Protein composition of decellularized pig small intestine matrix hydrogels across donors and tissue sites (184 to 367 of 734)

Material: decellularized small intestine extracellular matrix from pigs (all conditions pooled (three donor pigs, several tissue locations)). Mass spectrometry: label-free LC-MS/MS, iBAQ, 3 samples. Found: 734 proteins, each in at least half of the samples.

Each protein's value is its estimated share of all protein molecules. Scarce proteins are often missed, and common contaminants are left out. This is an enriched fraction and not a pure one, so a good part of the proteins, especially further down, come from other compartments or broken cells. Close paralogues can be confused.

184. Calmodulin (CALM3) [390 ppm]
185. Caspase-1 (CASP1) [380 ppm]
186. Septin-type G domain-containing protein (SEPTIN9) [380 ppm]
187. Non-secretory ribonuclease (LOC102163838) [380 ppm]
188. 40S ribosomal protein S4 (RPS4X) [380 ppm]
189. Pyrroline-5-carboxylate reductase (PYCR3) [380 ppm]
190. Large ribosomal subunit protein uL10 (RPLP0) [380 ppm]
191. 60S ribosomal protein L13 (RPL13) [370 ppm]
192. von Willebrand factor A domain-containing protein 1 isoform 1 (VWA1) [370 ppm]
193. Large ribosomal subunit protein uL18 (RPL5) [370 ppm]
194. Uncharacterized protein (TPM2) [370 ppm]
195. RNA helicase (DDX6) [370 ppm]
196. Vitronectin (VTN) [360 ppm]
197. TRASH domain-containing protein (RPL24) [360 ppm]
198. Ubiquitin thioesterase (OTUB1) [360 ppm]
199. 40S ribosomal protein S11 (RPS11) [360 ppm]
200. Uncharacterized protein (TNS1) [350 ppm]
201. F-actin-capping protein subunit beta (CAPZB) [350 ppm]
202. WH1 domain-containing protein (VASP) [350 ppm]
203. PDZ and LIM domain protein 3 (PDLIM3) [340 ppm]
204. Activated RNA polymerase II transcriptional coactivator p15 (SUB1) [340 ppm]
205. Uncharacterized protein (PALLD) [340 ppm]
206. Apolipoprotein A-IV (APOA4) [340 ppm]
207. Small ribosomal subunit protein uS3 (RPS3) [340 ppm]
208. Inter-alpha-trypsin inhibitor heavy chain H2 (ITIH2) [330 ppm]
209. Uncharacterized protein (EFEMP1) [330 ppm]
210. Fibulin-1 (FBLN1) [330 ppm]
211. Alpha-1,4 glucan phosphorylase (PYGB) [320 ppm]
212. Inter-alpha-trypsin inhibitor heavy chain H1 (ITIH1) [320 ppm]
213. Large ribosomal subunit protein eL15 (RPL15) [320 ppm]
214. Uncharacterized protein (ANP32E) [320 ppm]
215. Peptidyl-prolyl cis-trans isomerase A (PPIA) [320 ppm]
216. Uncharacterized protein (SORBS1) [310 ppm]
217. RNA helicase (DDX3X) [310 ppm]
218. WD_REPEATS_REGION domain-containing protein (SEC31A) [310 ppm]
219. Uncharacterized protein (RAC2) [310 ppm]
220. High mobility group protein B1 (HMGB1/HMGB2) [300 ppm]
221. Uncharacterized protein (EHD1) [300 ppm]
222. Fibroleukin (FGL2) [290 ppm]
223. Tryptase (MCT7) [290 ppm]
224. Uncharacterized protein (PDCD5) [290 ppm]
225. Uncharacterized protein (HSPA8) [290 ppm]
226. Lysozyme C-2 (P12068) [290 ppm]
227. Down-regulator of transcription 1 (DR1) [290 ppm]
228. 60S ribosomal protein L18a (RPL18A) [290 ppm]
229. Heat shock protein HSP 90-alpha (HSP90AA1) [280 ppm]
230. Glutathione peroxidase (GPX3) [280 ppm]
231. Ena/VASP-like protein (EVL) [280 ppm]
232. Tubulin alpha chain (TUBA4A) [280 ppm]
233. Ig mu chain C region (A0A287ALC1) [280 ppm]
234. Uncharacterized protein (AGR2) [280 ppm]
235. Helix-destabilizing protein (HNRNPA1) [280 ppm]
236. Uncharacterized protein (MYADM) [280 ppm]
237. Gremlin (GREM1) [280 ppm]
238. AP-3 complex subunit mu-1 (AP3M1) [280 ppm]
239. Uncharacterized protein (EWSR1) [270 ppm]
240. GB1/RHD3-type G domain-containing protein (LOC100523668) [270 ppm]
241. 40S ribosomal protein S25 (RPS25) [270 ppm]
242. Hemoglobin subunit beta (HBB) [270 ppm]
243. Tr-type G domain-containing protein (EEF2) [270 ppm]
244. Uncharacterized protein (PARVA) [270 ppm]
245. Zyxin (ZYX) [270 ppm]
246. Heterogeneous nuclear ribonucleoprotein A/B isoform b (HNRNPAB) [260 ppm]
247. Uncharacterized protein (EMILIN2) [260 ppm]
248. Uncharacterized protein (A0A287B626) [260 ppm]
249. Calponin (CNN3) [250 ppm]
250. Uncharacterized protein (CD55) [250 ppm]
251. ATP synthase subunit (ATP5MG) [250 ppm]
252. Signal transducer and activator of transcription 1 (STAT1) [250 ppm]
253. Uncharacterized protein (COL15A1) [240 ppm]
254. Histone H2A (MACROH2A1) [240 ppm]
255. GTP-binding nuclear protein Ran (RAN) [240 ppm]
256. Uncharacterized protein (DBNL) [240 ppm]
257. Galectin-2 (LGALS2) [240 ppm]
258. Resistin (RETN) [240 ppm]
259. Actin-related protein 3 isoform 1 (ACTR3) [230 ppm]
260. Uncharacterized protein (MYO1C) [230 ppm]
261. 60S ribosomal protein L9 (LOC100624650) [230 ppm]
262. Uncharacterized protein (COL7A1) [230 ppm]
263. 60S ribosomal protein L38 (RPL38) [230 ppm]
264. BRO1 domain-containing protein (PDCD6IP) [230 ppm]
265. Serine/threonine-protein phosphatase PP1-beta catalytic subunit (PPP1CB) [230 ppm]
266. Uncharacterized protein (FLNC) [230 ppm]
267. Protein dpy-30 homolog isoform 1 (DPY30) [230 ppm]
268. FZ domain-containing protein (COL18A1) [220 ppm]
269. Uncharacterized protein (HNRNPH1) [220 ppm]
270. Annexin (ANXA11) [220 ppm]
271. 14_3_3 domain-containing protein (YWHAB) [220 ppm]
272. Glucose-6-phosphate 1-dehydrogenase (G6PD) [220 ppm]
273. Alpha-crystallin B chain (CRYAB) [220 ppm]
274. Annexin A1 (ANXA1) [220 ppm]
275. USP domain-containing protein (USP31) [220 ppm]
276. Uncharacterized protein (PICALM) [220 ppm]
277. RRM domain-containing protein (RBMX) [220 ppm]
278. SMB domain-containing protein (TINAG) [210 ppm]
279. Uncharacterized protein (LAMA4) [210 ppm]
280. PH domain-containing protein (FERMT3) [210 ppm]
281. 40S ribosomal protein S2 (RPS2) [210 ppm]
282. TPR_REGION domain-containing protein (ST13) [210 ppm]
283. Glutathione S-transferase alpha M14 (GSTA1) [210 ppm]
284. Uncharacterized protein (SEC24D) [200 ppm]
285. Uncharacterized protein (SRSF7) [200 ppm]
286. RRM domain-containing protein (RBPMS) [200 ppm]
287. Uncharacterized protein (EHD2) [200 ppm]
288. Coronin (CORO1B) [200 ppm]
289. Uncharacterized protein (ACTN4) [200 ppm]
290. Tubulin alpha-1A chain (TUBA1A) [200 ppm]
291. Gc-globulin (GC) [200 ppm]
292. Uncharacterized protein (CP) [200 ppm]
293. Sorbin and SH3 domain-containing protein 2 (SORBS2) [200 ppm]
294. Serine/arginine-rich splicing factor 1 (SRSF1) [190 ppm]
295. 40S ribosomal protein S6 (RPS6) [190 ppm]
296. Protein phosphatase 1 regulatory subunit 1B (PPP1R1B) [190 ppm]
297. Hemoglobin subunit alpha (HBA) [190 ppm]
298. Sulfide:quinone oxidoreductase, mitochondrial (SQOR) [190 ppm]
299. DDHD domain-containing protein (SEC23IP) [190 ppm]
300. Large ribosomal subunit protein uL14 (RPL23) [190 ppm]
301. 14_3_3 domain-containing protein (YWHAQ) [190 ppm]
302. Uncharacterized protein (TWF2) [180 ppm]
303. Large ribosomal subunit protein uL13 (RPL13A) [180 ppm]
304. PWWP domain-containing protein (HDGF) [180 ppm]
305. Uncharacterized protein (HRG) [180 ppm]
306. RGS domain-containing protein (RGS10) [180 ppm]
307. Protein transport protein SEC23 (SEC23A) [170 ppm]
308. Uncharacterized protein (HNRNPH3) [170 ppm]
309. Actin-related protein 2 (ACTR2) [170 ppm]
310. Small ribosomal subunit protein RACK1 (RACK1) [170 ppm]
311. Septin-type G domain-containing protein (SEPTIN8) [170 ppm]
312. Uncharacterized protein (PDCD6) [170 ppm]
313. Isocitrate dehydrogenase [NADP], mitochondrial (IDH2) [170 ppm]
314. F-actin-capping protein subunit alpha-2 (CAPZA2) [170 ppm]
315. Major vault protein (MVP) [170 ppm]
316. Septin-1 (SEPTIN1) [170 ppm]
317. RNA helicase (EIF4A1) [170 ppm]
318. Thy-1 antigen (THY1) [170 ppm]
319. Complement C1q subcomponent subunit A (C1QA) [170 ppm]
320. Nuclear distribution protein C homolog (NUDC) [160 ppm]
321. PDZ domain-containing protein (SYNPO2) [160 ppm]
322. S10_plectin domain-containing protein (NUDT3) [160 ppm]
323. U6 snRNA-associated Sm-like protein LSm2 (LSM2) [160 ppm]
324. Myosin light chain kinase, smooth muscle (MYLK) [160 ppm]
325. LRRcap domain-containing protein (NANS) [150 ppm]
326. Prefoldin subunit 1 (PFDN1) [150 ppm]
327. Uncharacterized protein (PDIA6) [150 ppm]
328. Uncharacterized protein (TPD52L2) [150 ppm]
329. Prefoldin subunit 2 (PFDN2) [150 ppm]
330. Small ribosomal subunit protein uS13 (RPS18) [150 ppm]
331. Nucleophosmin (NPM1) [150 ppm]
332. Fructose-bisphosphate aldolase (ALDOB) [150 ppm]
333. Vacuolar protein sorting-associated protein 35 (VPS35) [150 ppm]
334. Ubiquinol-cytochrome c reductase complex (UQCR10) [140 ppm]
335. Malate dehydrogenase, mitochondrial (MDH2) [140 ppm]
336. Uncharacterized protein (RAB10) [140 ppm]
337. Multifunctional fusion protein (PKM) [140 ppm]
338. Septin-type G domain-containing protein (SEPTIN6) [140 ppm]
339. ADP-ribosylation factor 6 (ARF6) [140 ppm]
340. UDP-glucose 4-epimerase (GALE) [140 ppm]
341. Uncharacterized protein (PLD3) [140 ppm]
342. SERPIN domain-containing protein (LOC100156325) [140 ppm]
343. Heterogeneous nuclear ribonucleoprotein D-like isoform a (HNRNPDL) [140 ppm]
344. Uncharacterized protein (COL5A2) [130 ppm]
345. Uncharacterized protein (LAMB1) [130 ppm]
346. ADP/ATP translocase 2 (SLC25A5) [130 ppm]
347. CUE domain-containing protein (TOLLIP) [130 ppm]
348. Uncharacterized protein (PSPC1) [130 ppm]
349. Annexin (ANXA7) [130 ppm]
350. BAR domain-containing protein (SH3GL1) [130 ppm]
351. LIM and SH3 domain protein 1 (LASP1) [130 ppm]
352. Ubiquitin-ribosomal protein eL40 fusion protein (UBA52/UBC) [130 ppm]
353. PDZ and LIM domain protein 4 (PDLIM4) [120 ppm]
354. Deoxynucleoside triphosphate triphosphohydrolase SAMHD1 (SAMHD1) [120 ppm]
355. Integrin-linked protein kinase (ILK) [120 ppm]
356. Large ribosomal subunit protein uL1 (RPL10A) [120 ppm]
357. Leiomodin-1 (LMOD1) [120 ppm]
358. Eukaryotic translation initiation factor 5A (EIF5A) [120 ppm]
359. Mitochondrial 2-oxoglutarate/malate carrier protein (SLC25A11) [120 ppm]
360. Uncharacterized protein (LTBP4) [120 ppm]
361. Uncharacterized protein (SH3GLB2) [120 ppm]
362. Uncharacterized protein (PLEC) [120 ppm]
363. C4a anaphylatoxin (C4A) [120 ppm]
364. 60S ribosomal protein L35a (RPL35A) [120 ppm]
365. UBC core domain-containing protein (UBE2M) [120 ppm]
366. Uncharacterized protein (SUGT1) [120 ppm]
367. Signal transducer and activator of transcription 3 (STAT3) [120 ppm]